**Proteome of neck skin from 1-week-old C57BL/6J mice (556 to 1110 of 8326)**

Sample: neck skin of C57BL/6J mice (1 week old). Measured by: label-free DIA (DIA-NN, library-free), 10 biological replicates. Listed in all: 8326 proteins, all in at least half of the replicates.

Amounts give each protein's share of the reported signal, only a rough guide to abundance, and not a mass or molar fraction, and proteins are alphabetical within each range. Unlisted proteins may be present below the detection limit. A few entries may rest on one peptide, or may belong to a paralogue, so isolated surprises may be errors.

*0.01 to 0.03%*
2210010C04Rik (RIKEN cDNA 2210010C04 gene); Aars1 (Alanine--tRNA ligase, cytoplasmic); Abce1 (ATP-binding cassette sub-family E member 1); Abcf1 (ATP-binding cassette sub-family F member 1); Acaa1a (3-ketoacyl-CoA thiolase A, peroxisomal); Acadm (Medium-chain specific acyl-CoA dehydrogenase, mitochondrial); Acadvl (Very long-chain specific acyl-CoA dehydrogenase, mitochondrial); Acat2 (Acetyl-CoA acetyltransferase, cytosolic); Acin1 (Apoptotic chromatin condensation inducer in the nucleus); Acly (ATP-citrate synthase); Acot7 (Cytosolic acyl coenzyme A thioester hydrolase); Acp1 (Low molecular weight phosphotyrosine protein phosphatase); Actbl2 (Beta-actin-like protein 2); Actg2 (Actin, gamma-enteric smooth muscle); Actr3 (Actin-related protein 3); Adh5 (Alcohol dehydrogenase class-3); Adk (Adenosine kinase); Ahnak2 (AHNAK nucleoprotein 2); Ahsa1 (Activator of 90 kDa heat shock protein ATPase homolog 1); Ak2 (Adenylate kinase 2, mitochondrial); Akr1a1 (Aldo-keto reductase family 1 member A1); Akr1e2 (1,5-anhydro-D-fructose reductase); Aldh3b2 (Aldehyde dehydrogenase family 3 member B2); Aldh6a1 (Methylmalonate-semialdehyde/malonate-semialdehyde dehydrogenase [acylating], mitochondrial); Alyref (THO complex subunit 4); Anpep (Aminopeptidase N); Anxa4 (Annexin A4); Anxa7 (Annexin A7); Aoc3 (Amine oxidase [copper-containing] 3); Ap2b1 (AP-2 complex subunit beta).
Ap2m1 (AP-2 complex subunit mu); Ap2s1 (AP-2 complex subunit sigma); Apex1 (DNA repair nuclease/redox regulator APEX1); Api5 (Apoptosis inhibitor 5); Apoa2 (Apolipoprotein A-II); Aqp1 (Aquaporin-1); Arcn1 (Coatomer subunit delta); Arf6 (ADP-ribosylation factor 6); Arhgap1 (Rho GTPase-activating protein 1); Arl8b (ADP-ribosylation factor-like protein 8B); Arpc1b (Actin-related protein 2/3 complex subunit 1B); Arpc5 (Actin-related protein 2/3 complex subunit 5); Atic (Bifunctional purine biosynthesis protein ATIC); Atl3 (Atlastin-3); Atp12a (Potassium-transporting ATPase alpha chain 2); Atp5mg (ATP synthase F(0) complex subunit g, mitochondrial); Atp5mj (ATP synthase F(0) complex subunit j, mitochondrial); Atp5mk (ATP synthase F(0) complex subunit k, mitochondrial); Atp6v1a (V-type proton ATPase catalytic subunit A); Atp6v1b2 (V-type proton ATPase subunit B, brain isoform); Atp6v1e1 (V-type proton ATPase subunit E 1); Bcam (Basal cell adhesion molecule); Bcap31 (B-cell receptor-associated protein 31); Bicra (BRD4-interacting chromatin-remodeling complex-associated protein); Blvrb (Flavin reductase (NADPH)); Brwd3 (Bromodomain and WD repeat-containing protein 3); Btf3 (Transcription factor BTF3); Btf3l4 (Transcription factor BTF3 homolog 4); Bub3 (Mitotic checkpoint protein BUB3); Bzw1 (eIF5-mimic protein 2).
Cald1 (Caldesmon 1); Calhm4 (Calcium homeostasis modulator protein 4); Cand1 (Cullin-associated NEDD8-dissociated protein 1); Capg (Macrophage-capping protein); Capn1 (Calpain-1 catalytic subunit); Capn2 (Calpain-2 catalytic subunit); Capns1 (Calpain small subunit 1); Caprin1 (Caprin-1); Cavin2 (Caveolae-associated protein 2); Cavin3 (Caveolae-associated protein 3); Cbr1 (Carbonyl reductase [NADPH] 1); Cbs (Cystathionine beta-synthase); Cbx5 (Chromobox protein homolog 5); Ccdc138 (Coiled-coil domain-containing protein 138); Ccdc190 (Coiled-coil domain-containing protein 190); Cd34 (Hematopoietic progenitor cell antigen CD34); Cd44 (CD44 antigen); Cdc37 (Hsp90 co-chaperone Cdc37); Cdh1 (Cadherin-1); Cdsn (Corneodesmosin); Cfl2 (Cofilin-2); Chchd2 (Coiled-coil-helix-coiled-coil-helix domain-containing protein 2); Chd4 (Chromodomain-helicase-DNA-binding protein 4); Chmp4b (Charged multivesicular body protein 4b); Ckb (Creatine kinase B-type); Clic4 (Chloride intracellular channel protein 4); Cltb (Clathrin light chain B); Cnbp (CCHC-type zinc finger nucleic acid binding protein); Cndp2 (Cytosolic non-specific dipeptidase); Cnn3 (Calponin-3).
Cntnap5c (Contactin-associated protein like 5-3); Col15a1 (Collagen alpha-1(XV) chain); Col18a1 (Collagen alpha-1(XVIII) chain); Col3a1 (Collagen alpha-1(III) chain); Col4a1 (Collagen alpha-1(IV) chain); Copa (Coatomer subunit alpha); Copb1 (Coatomer subunit beta); Copb2 (Coatomer subunit beta'); Copg1 (Coatomer subunit gamma-1); Coro1b (Coronin-1B); Coro1c (Coronin-1C); Cotl1 (Coactosin-like protein); Cox7a2 (Cytochrome c oxidase subunit 7A2, mitochondrial); Cox7c (Cytochrome c oxidase subunit 7C, mitochondrial); Cpa4 (Carboxypeptidase A4); Cpm (Carboxypeptidase M); Cpne3 (Copine-3); Cse1l (Exportin-2); Csrp1 (Cysteine and glycine-rich protein 1); Ctnnd1 (Catenin delta-1); Ctps1 (CTP synthase 1); Ctsa (Lysosomal protective protein); Ctse (Cathepsin E); Ctsz (Cathepsin Z); Cttn (Src substrate cortactin); Cubn (Cubilin); Cyb5b (Cytochrome b5 type B); Cyfip1 (Cytoplasmic FMR1-interacting protein 1); Dad1 (Dolichyl-diphosphooligosaccharide--protein glycosyltransferase subunit DAD1); Dazap1 (DAZ-associated protein 1).
Dctn2 (Dynactin subunit 2); Ddb1 (DNA damage-binding protein 1); Ddx1 (ATP-dependent RNA helicase DDX1); Ddx17 (Probable ATP-dependent RNA helicase DDX17); Ddx6 (Probable ATP-dependent RNA helicase DDX6); Decr1 (2,4-dienoyl-CoA reductase [(3E)-enoyl-CoA-producing], mitochondrial); Dek (Protein DEK); Des (Desmin); Dhx15 (ATP-dependent RNA helicase DHX15); Dhx9 (ATP-dependent RNA helicase A); Dld (Dihydrolipoyl dehydrogenase, mitochondrial); Dnaja2 (DnaJ homolog subfamily A member 2); Dnm2 (Dynamin-2); Dnm3 (Dynamin-3); Dpm1 (Dolichol-phosphate mannosyltransferase subunit 1); Dpp3 (Dipeptidyl peptidase 3); Dpt (Dermatopontin); Dsg1b (Desmoglein-1-beta); Dynll2 (Dynein light chain 2, cytoplasmic); Echdc1 (Ethylmalonyl-CoA decarboxylase); Echs1 (Enoyl-CoA hydratase, mitochondrial); Ehd1 (EH domain-containing protein 1); Eif2s2 (Eukaryotic translation initiation factor 2 subunit 2); Eif3b (Eukaryotic translation initiation factor 3 subunit B); Eif3c (Eukaryotic translation initiation factor 3 subunit C); Eif3d (Eukaryotic translation initiation factor 3 subunit D); Eif3e (Eukaryotic translation initiation factor 3 subunit E); Eif3f (Eukaryotic translation initiation factor 3 subunit F); Eif3g (Eukaryotic translation initiation factor 3 subunit G); Eif3h (Eukaryotic translation initiation factor 3 subunit H).
Eif3i (Eukaryotic translation initiation factor 3 subunit I); Eif3k (Eukaryotic translation initiation factor 3 subunit K); Eif3l (Eukaryotic translation initiation factor 3 subunit L); Eif3m (Eukaryotic translation initiation factor 3 subunit M); Eif4a3 (Eukaryotic initiation factor 4A-III); Eif4b (Eukaryotic translation initiation factor 4B); Eif4e (Eukaryotic translation initiation factor 4E); Eif4g1 (Eukaryotic translation initiation factor 4 gamma 1); Eif6 (Eukaryotic translation initiation factor 6); Elob (Elongin-B); Eppk1 (Epiplakin); Eprs1 (Bifunctional glutamate/proline--tRNA ligase); Ergic3 (Endoplasmic reticulum-Golgi intermediate compartment protein 3); Erh (Enhancer of rudimentary homolog); Erp29 (Endoplasmic reticulum resident protein 29); Erp44 (Endoplasmic reticulum resident protein 44); Esd (S-formylglutathione hydrolase); Etf1 (Eukaryotic peptide chain release factor subunit 1); Evpl (Envoplakin); Ewsr1 (RNA-binding protein EWS); F13a1 (Coagulation factor XIII A chain); Fbl (rRNA 2'-O-methyltransferase fibrillarin); Fbln5 (Fibulin-5); Fbp1 (Fructose-1,6-bisphosphatase 1); Fbxo40 (F-box only protein 40); Fdps (Farnesyl pyrophosphate synthase); Fgg (Fibrinogen gamma chain); Fh (Fumarate hydratase, mitochondrial); Fkbp10 (Peptidyl-prolyl cis-trans isomerase FKBP10); Fkbp2 (Peptidyl-prolyl cis-trans isomerase FKBP2).
Fkbp3 (Peptidyl-prolyl cis-trans isomerase FKBP3); Fkbp4 (Peptidyl-prolyl cis-trans isomerase FKBP4); Fkbp9 (Peptidyl-prolyl cis-trans isomerase FKBP9); Flnc (Filamin-C); Fn1 (Fibronectin); Fscn1 (Fascin); Ftl1 (Ferritin light chain 1); Fubp1 (Far upstream element-binding protein 1); Fubp3 (Far upstream element (FUSE)-binding protein 3); G3bp1 (Ras GTPase-activating protein-binding protein 1); Gabarapl2 (Gamma-aminobutyric acid receptor-associated protein-like 2); Gars1 (Glycine--tRNA ligase); Gart (Trifunctional purine biosynthetic protein adenosine-3); Gcn1 (Stalled ribosome sensor GCN1); Ggh (Gamma-glutamyl hydrolase); Glo1 (Lactoylglutathione lyase); Glod4 (Glyoxalase domain-containing protein 4); Glrx3 (Glutaredoxin-3); Gltp (Glycolipid transfer protein); Glud1 (Glutamate dehydrogenase 1, mitochondrial); Glul (Glutamine synthetase); Gnb1 (Guanine nucleotide-binding protein G(I)/G(S)/G(T) subunit beta-1); Gng12 (Guanine nucleotide-binding protein G(I)/G(S)/G(O) subunit gamma-12); Gosr1 (Golgi SNAP receptor complex member 1); Gpnmb (Transmembrane glycoprotein NMB); Gpx1 (Glutathione peroxidase 1); Gpx7 (Glutathione peroxidase 7); Gspt1 (Eukaryotic peptide chain release factor GTP-binding subunit ERF3A); Gstm1 (Glutathione S-transferase Mu 1); Gstm5 (Glutathione S-transferase Mu 5).
H1-3 (Histone H1.3); H2ac21 (Histone H2A type 2-B); Hars1 (Histidine--tRNA ligase, cytoplasmic); Has1 (Hyaluronan synthase 1); Hdac1 (Histone deacetylase 1); Hdac2 (Histone deacetylase 2); Hdgf (Hepatoma-derived growth factor); Hexb (Beta-hexosaminidase subunit beta); Hip1r (Huntingtin-interacting protein 1-related protein); Hmgb3 (High mobility group protein B3); Hnrnpa0 (Heterogeneous nuclear ribonucleoprotein A0); Hnrnpdl (Heterogeneous nuclear ribonucleoprotein D-like); Hnrnpr (Heterogeneous nuclear ribonucleoprotein R); Hopx (Homeodomain-only protein); Hp1bp3 (Heterochromatin protein 1-binding protein 3); Hprt1 (Hypoxanthine-guanine phosphoribosyltransferase); Hpx (Hemopexin); Hras (GTPase HRas); Hsd17b10 (3-hydroxyacyl-CoA dehydrogenase type-2); Hsd17b4 (Peroxisomal multifunctional enzyme type 2); Hsd3b6 (3 beta-hydroxysteroid dehydrogenase/Delta 5-->4-isomerase type 6); Hspa4 (Heat shock 70 kDa protein 4); Hspg2 (Basement membrane-specific heparan sulfate proteoglycan core protein); Hyou1 (Hypoxia up-regulated protein 1); Idh3b (Isocitrate dehydrogenase); Idh3g (Isocitrate dehydrogenase [NAD] subunit gamma 1, mitochondrial); Igkv17-121 (Immunoglobulin kappa variable 17-127); Immt (MICOS complex subunit Mic60); Impdh2 (Inosine-5'-monophosphate dehydrogenase 2); Ipo5 (Importin-5).
Isoc1 (Isochorismatase domain-containing protein 1); Itgb1 (Integrin beta-1); Itpr3 (Inositol 1,4,5-trisphosphate-gated calcium channel ITPR3); Ivl (Involucrin); Kars1 (Lysine--tRNA ligase); Kdm1a (Lysine-specific histone demethylase 1A); Kif13a (Kinesin-like protein KIF13A); Klk7 (Kallikrein-7); Kng1 (Kininogen-1); Krt13 (Keratin, type I cytoskeletal 13); Krt33b (Keratin, type I cuticular Ha3-II); Krt4 (Keratin, type II cytoskeletal 4); Krt6a (Keratin, type II cytoskeletal 6A); Krt72 (Keratin, type II cytoskeletal 72); Krt8 (Keratin, type II cytoskeletal 8); Krt82 (Keratin, type II cuticular Hb2); Krtap9-3 (Keratin-associated protein 9-3); Lamb1 (Laminin subunit beta-1); Lamc1 (Laminin subunit gamma-1); Lbr (Delta(14)-sterol reductase LBR); Ldb3 (LIM domain-binding protein 3); Ldhb (L-lactate dehydrogenase B chain); Lima1 (LIM domain and actin-binding protein 1); Llgl1 (Lethal(2) giant larvae protein homolog 1); Lman1 (Protein ERGIC-53); Lman2 (Vesicular integral-membrane protein VIP36); Lrrc15 (Leucine-rich repeat-containing protein 15); Lsm4 (U6 snRNA-associated Sm-like protein LSm4); Ly6d (Lymphocyte antigen 6D); Lypd5 (Ly6/PLAUR domain-containing protein 5).
Lypla2 (Acyl-protein thioesterase 2); Macf1 (Microtubule-actin cross-linking factor 1, isoforms 1/2/3/4); Magoh/Magohb (Protein mago nashi homolog); Map4 (Microtubule-associated protein 4); Mapre1 (Microtubule-associated protein RP/EB family member 1); Mat2a (S-adenosylmethionine synthase isoform type-2); Matn1 (Matrilin-1); Matr3 (Matrin-3); Mbnl2 (Muscleblind-like protein 2); Mcam (Cell surface glycoprotein MUC18); Mfap2 (Microfibrillar-associated protein 2); Mgll (Monoglyceride lipase); Mocs3 (Adenylyltransferase and sulfurtransferase MOCS3); Mpz (Myelin protein P0); Mt2 (Metallothionein-2); Mtap (S-methyl-5'-thioadenosine phosphorylase); Mtarc2 (Mitochondrial amidoxime reducing component 2); Mthfd1 (C-1-tetrahydrofolate synthase, cytoplasmic); Mtpn (Myotrophin); Myadm (Myeloid-associated differentiation marker); Mybbp1a (Myb-binding protein 1A); Mybpc1 (Myosin-binding protein C, slow-type); Myh11 (Myosin-11); Mylk (Myosin light chain kinase, smooth muscle); Myo1c (Unconventional myosin-Ic); Myo1d (Unconventional myosin-Id); Mysm1 (Deubiquitinase MYSM1); Naca (Nascent polypeptide-associated complex subunit alpha, muscle-specific form); Nap1l1 (Nucleosome assembly protein 1-like 1); Nap1l4 (Nucleosome assembly protein 1-like 4).
Napa (Alpha-soluble NSF attachment protein); Nars1 (Asparagine--tRNA ligase, cytoplasmic); Nasp (Nuclear autoantigenic sperm protein); Naxe (NAD(P)H-hydrate epimerase); Ndufa13 (NADH dehydrogenase [ubiquinone] 1 alpha subcomplex subunit 13); Ndufb1 (NADH dehydrogenase [ubiquinone] 1 beta subcomplex subunit 1); Ndufb10 (NADH dehydrogenase [ubiquinone] 1 beta subcomplex subunit 10); Ndufb11 (NADH dehydrogenase [ubiquinone] 1 beta subcomplex subunit 11, mitochondrial); Ndufb6 (NADH dehydrogenase [ubiquinone] 1 beta subcomplex subunit 6); Ndufc2 (NADH dehydrogenase [ubiquinone] 1 subunit C2); Ndufs1 (NADH-ubiquinone oxidoreductase 75 kDa subunit, mitochondrial); Ndufs2 (NADH dehydrogenase [ubiquinone] iron-sulfur protein 2, mitochondrial); Ndufs3 (NADH dehydrogenase [ubiquinone] iron-sulfur protein 3, mitochondrial); Ndufs8 (NADH dehydrogenase [ubiquinone] iron-sulfur protein 8, mitochondrial); Ndufv1 (NADH dehydrogenase [ubiquinone] flavoprotein 1, mitochondrial); Neb (Nebulin); Nedd4 (E3 ubiquitin-protein ligase NEDD4); Nedd8 (Ubiquitin-like protein NEDD8); Niban2 (Protein Niban 2); Nid1 (Nidogen-1); Nop56 (Nucleolar protein 56); Nrdc (Nardilysin); Nsfl1c (NSFL1 cofactor p47); Nucks1 (Nuclear ubiquitous casein and cyclin-dependent kinase substrate 1); Nudc (Nuclear migration protein nudC); Nudt21 (Cleavage and polyadenylation specificity factor subunit 5); Nup85 (Nuclear pore complex protein Nup85); Nutf2 (Nuclear transport factor 2); Oat (Ornithine aminotransferase, mitochondrial); Ogdh (2-oxoglutarate dehydrogenase complex component E1).
Ogn (Mimecan); Ola1 (Obg-like ATPase 1); Otub1 (Ubiquitin thioesterase OTUB1); Padi3 (Protein-arginine deiminase type-3); Pafah1b1 (Platelet-activating factor acetylhydrolase IB subunit beta); Pc (Pyruvate carboxylase, mitochondrial); Pdcd4 (Programmed cell death protein 4); Pdcd6ip (Programmed cell death 6-interacting protein); Pdhb (Pyruvate dehydrogenase E1 component subunit beta, mitochondrial); Pdia4 (Protein disulfide-isomerase A4); Pdlim1 (PDZ and LIM domain protein 1); Pdlim5 (PDZ and LIM domain protein 5); Pdlim7 (PDZ and LIM domain protein 7); Pfdn2 (Prefoldin subunit 2); Pfkm (ATP-dependent 6-phosphofructokinase, muscle type); Pfkp (ATP-dependent 6-phosphofructokinase, platelet type); Pgrmc1 (Membrane-associated progesterone receptor component 1); Pgrmc2 (Membrane-associated progesterone receptor component 2); Phb1 (Prohibitin 1); Pik3c2g (Phosphatidylinositol 3-kinase C2 domain-containing subunit gamma); Pkp3 (Plakophilin-3); Plbd1 (Phospholipase B-like 1); Pld3 (5'-3' exonuclease PLD3); Plin4 (Perilipin-4); Plp2 (Proteolipid protein 2); Pls3 (Plastin-3); Pmfbp1 (Polyamine-modulated factor 1-binding protein 1); Ppa1 (Inorganic pyrophosphatase); Ppic (Peptidyl-prolyl cis-trans isomerase C); Ppid (Peptidyl-prolyl cis-trans isomerase D).
Ppp1cb (Serine/threonine-protein phosphatase PP1-beta catalytic subunit); Ppp3ca (Protein phosphatase 3 catalytic subunit alpha); Prdx3 (Thioredoxin-dependent peroxide reductase, mitochondrial); Prep (Prolyl endopeptidase); Prkacb (cAMP-dependent protein kinase catalytic subunit beta); Prkar1a (cAMP-dependent protein kinase type I-alpha regulatory subunit); Prkcsh (Glucosidase 2 subunit beta); Prmt1 (Protein arginine N-methyltransferase 1); Prpf19 (Pre-mRNA-processing factor 19); Prps2 (Ribose-phosphate pyrophosphokinase 2); Psat1 (Phosphoserine aminotransferase); Psma5 (Proteasome subunit alpha type-5); Psmb3 (Proteasome subunit beta type-3); Psmb4 (Proteasome subunit beta type-4); Psmb5 (Proteasome subunit beta type-5); Psmb6 (Proteasome subunit beta type-6); Psmb7 (Proteasome subunit beta type-7); Psmc2 (26S proteasome regulatory subunit 7); Psmc3 (26S proteasome regulatory subunit 6A); Psmc4 (26S proteasome regulatory subunit 6B); Psmc5 (26S proteasome regulatory subunit 8); Psmc6 (26S proteasome regulatory subunit 10B); Psmd1 (26S proteasome non-ATPase regulatory subunit 1); Psmd11 (26S proteasome non-ATPase regulatory subunit 11); Psmd12 (26S proteasome non-ATPase regulatory subunit 12); Psmd13 (26S proteasome non-ATPase regulatory subunit 13); Psmd14 (26S proteasome non-ATPase regulatory subunit 14); Psmd3 (26S proteasome non-ATPase regulatory subunit 3); Psmd4 (26S proteasome non-ATPase regulatory subunit 4); Psmd6 (26S proteasome non-ATPase regulatory subunit 6).
Psmd7 (26S proteasome non-ATPase regulatory subunit 7); Psmd8 (26S proteasome non-ATPase regulatory subunit 8); Psme2 (Proteasome activator complex subunit 2); Ptbp2 (Polypyrimidine tract-binding protein 2); Ptbp3 (Polypyrimidine tract-binding protein 3); Ptgr1 (Prostaglandin reductase 1); Ptk7 (Inactive tyrosine-protein kinase 7); Ptpa (Serine/threonine-protein phosphatase 2A activator); Pycard (Apoptosis-associated speck-like protein containing a CARD); Pygb (Glycogen phosphorylase, brain form); Pzp (Pregnancy zone protein); Q3TEI4 (Uncharacterized protein C15orf39 homolog); Qars1 (Glutamine--tRNA ligase); Rab18 (Ras-related protein Rab-18); Rab2a (Ras-related protein Rab-2A); Rab35 (Ras-related protein Rab-35); Rab6a (Ras-related protein Rab-6A); Rab7a (Ras-related protein Rab-7a); Rab8a (Ras-related protein Rab-8A); Ralb (Ras-related protein Ral-B); Raly (RNA-binding protein Raly); Rars1 (Arginine--tRNA ligase, cytoplasmic); Rbm39 (RNA-binding protein 39); Rbm8a (RNA-binding protein 8A); Rbmx (RNA-binding motif protein, X chromosome); Rcn1 (Reticulocalbin-1); Rdx (Radixin); Reep5 (Receptor expression-enhancing protein 5); Rnps1 (RNA-binding protein with serine-rich domain 1); Rplp1 (Large ribosomal subunit protein P1).
Rpn2 (Dolichyl-diphosphooligosaccharide--protein glycosyltransferase subunit 2); Rps27l (Small ribosomal subunit protein eS27-like); Rps6ka3 (Ribosomal protein S6 kinase alpha-3); Rrbp1 (Ribosome-binding protein 1); Rsu1 (Ras suppressor protein 1); Rtcb (RNA-splicing ligase RtcB homolog); Rtn1 (Reticulon-1); Rtn3 (Reticulon-3); Rtn4 (Reticulon-4); RTRAF (RNA transcription, translation and transport factor protein); S100a4 (Protein S100-A4); Sae1 (SUMO-activating enzyme subunit 1); Sap18 (Histone deacetylase complex subunit SAP18); Sar1b (Small COPII coat GTPase SAR1B); Sarnp (SAP domain-containing ribonucleoprotein); Sars1 (Serine--tRNA ligase, cytoplasmic); Sdha (Succinate dehydrogenase [ubiquinone] flavoprotein subunit, mitochondrial); Sdhb (Succinate dehydrogenase [ubiquinone] iron-sulfur subunit, mitochondrial); Sec22b (Vesicle-trafficking protein SEC22b); Sec23a (Protein transport protein Sec23A); Sec31a (Protein transport protein Sec31A); Sec61a1 (Protein transport protein Sec61 subunit alpha isoform 1); Septin11 (Septin-11); Septin2 (Septin-2); Septin7 (Septin-7); Septin9 (Septin-9); Serpina1b (Alpha-1-antitrypsin 1-2); Serpinb12 (Serpin B12); Serpinb3a (Serine (or cysteine) peptidase inhibitor, clade B (ovalbumin), member 3A); Sf3a1 (Splicing factor 3A subunit 1).
Sf3b1 (Splicing factor 3B subunit 1); Sf3b2 (Splicing factor 3B subunit 2); Sf3b3 (Splicing factor 3B subunit 3); Sgta (Small glutamine-rich tetratricopeptide repeat-containing protein alpha); Sh3bgrl (Adapter Sh3bgrl); Sh3bgrl3 (SH3 domain-binding glutamic acid-rich-like protein 3); Sh3gl1 (Endophilin-A2); Shmt1 (Serine hydroxymethyltransferase, cytosolic); Shmt2 (Serine hydroxymethyltransferase, mitochondrial); Skp1 (S-phase kinase-associated protein 1); Slc25a11 (Mitochondrial 2-oxoglutarate/malate carrier protein); Slc25a28 (Mitoferrin-2); Smarca5 (SWI/SNF-related matrix-associated actin-dependent regulator of chromatin subfamily A member 5); Smc2 (Structural maintenance of chromosomes protein 2); Snd1 (Staphylococcal nuclease domain-containing protein 1); Snrnp70 (U1 small nuclear ribonucleoprotein 70 kDa); Snrpa (U1 small nuclear ribonucleoprotein A); Snrpa1 (U2 small nuclear ribonucleoprotein A'); Snrpd1 (Small nuclear ribonucleoprotein Sm D1); Snrpg (Small nuclear ribonucleoprotein G); Snu13 (NHP2-like protein 1); Snx12 (Sorting nexin-12); Snx2 (Sorting nexin-2); Snx3 (Sorting nexin-3); Sparc (SPARC); Spmap2l (Sperm microtubule associated protein 2-like); Sprr1b (Cornifin-B); Sptbn1 (Spectrin beta chain, non-erythrocytic 1); Sri (Sorcin); Srm (Spermidine synthase).
Srsf5 (Serine/arginine-rich splicing factor 5); Ssb (Lupus La protein homolog); Ssr4 (Translocon-associated protein subunit delta); Ssrp1 (FACT complex subunit SSRP1); Stt3a (Dolichyl-diphosphooligosaccharide--protein glycosyltransferase subunit STT3A); Sub1 (Activated RNA polymerase II transcriptional coactivator p15); Sucla2 (Succinate--CoA ligase [ADP-forming] subunit beta, mitochondrial); Suclg1 (Succinate--CoA ligase [ADP/GDP-forming] subunit alpha, mitochondrial); Sumo1 (Small ubiquitin-related modifier 1); Sun2 (SUN domain-containing protein 2); Surf4 (Surfeit locus protein 4); Sypl1 (Synaptophysin-like protein 1); Tacc1 (Transforming acidic coiled-coil-containing protein 1); Tars1 (Threonine--tRNA ligase 1, cytoplasmic); Tbc1d15 (TBC1 domain family member 15); Tbc1d8b (TBC1 domain family member 8B); Tbca (Tubulin-specific chaperone A); Tchhl1 (Trichohyalin-like protein 1); Tecpr2 (Tectonin beta-propeller repeat-containing 2); Tgfbi (Transforming growth factor-beta-induced protein ig-h3); Thop1 (Thimet oligopeptidase); Thy1 (Thy-1 membrane glycoprotein); Tln1 (Talin-1); Tma7 (Translation machinery-associated protein 7); Tmed10 (Transmembrane emp24 domain-containing protein 10); Tmed9 (Transmembrane emp24 domain-containing protein 9); Tmem109 (Voltage-gated monoatomic cation channel TMEM109); Tmem232 (Transmembrane protein 232); Tmem43 (Transmembrane protein 43); Tmod3 (Tropomodulin-3).
Tnxb (Tenascin XB); Tomm20 (Mitochondrial import receptor subunit TOM20 homolog); Tomm22 (Mitochondrial import receptor subunit TOM22 homolog); Top1 (DNA topoisomerase 1); Top2b (DNA topoisomerase 2-beta); Tppp3 (Tubulin polymerization-promoting protein family member 3); Ttn (Titin); Tubg1 (Tubulin gamma-1 chain); Tufm (Elongation factor Tu, mitochondrial); Txndc12 (Thioredoxin domain-containing protein 12); Txndc5 (Thioredoxin domain-containing protein 5); U2af2 (Splicing factor U2AF 65 kDa subunit); Ube2d3 (Ubiquitin-conjugating enzyme E2 D3); Ube2k (Ubiquitin-conjugating enzyme E2 K); Ube2l3 (Ubiquitin-conjugating enzyme E2 L3); Ube2m (NEDD8-conjugating enzyme Ubc12); Ubl5 (Ubiquitin-like protein 5); Ubqln1 (Ubiquilin-1); Ubr5 (E3 ubiquitin-protein ligase UBR5); Ubxn1 (UBX domain-containing protein 1); Ubxn2b (UBX domain-containing protein 2B); Upf1 (Regulator of nonsense transcripts 1); Uqcr10 (Cytochrome b-c1 complex subunit 9); Uqcrb (Cytochrome b-c1 complex subunit 7); Uqcrc2 (Cytochrome b-c1 complex subunit 2, mitochondrial); Uqcrh (Cytochrome b-c1 complex subunit 6, mitochondrial); Uqcrq (Cytochrome b-c1 complex subunit 8); Urah (5-hydroxyisourate hydrolase); Usp5 (Ubiquitin carboxyl-terminal hydrolase 5); Vamp3 (Vesicle-associated membrane protein 3).
Vapa (Vesicle-associated membrane protein-associated protein A); Vars1 (Valine--tRNA ligase); Vdac3 (Non-selective voltage-gated ion channel VDAC3); Vmn1r227 (Vomeronasal type-1 receptor); Vps29 (Vacuolar protein sorting-associated protein 29); Vps35 (Vacuolar protein sorting-associated protein 35); Vps4b (Vacuolar protein sorting-associated protein 4B); Vsig8 (V-set and immunoglobulin domain-containing protein 8); Vwa5a (von Willebrand factor A domain-containing protein 5A); Xpo1 (Exportin-1); Yars1 (Tyrosine--tRNA ligase, cytoplasmic); Ybx3 (Y-box-binding protein 3); Zdbf2 (DBF4-type zinc finger-containing protein 2 homolog); Zfp334 (Zinc finger protein 334); Zfp777 (Zinc finger protein 777).